**N-Propionylmethionine**

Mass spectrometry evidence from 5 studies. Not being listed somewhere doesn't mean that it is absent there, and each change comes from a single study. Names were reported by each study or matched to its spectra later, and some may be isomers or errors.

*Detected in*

- feces (Homo sapiens)	3 studies
- urine (Rattus norvegicus)	1 study
- feces (microbial community with Homo sapiens)	1 study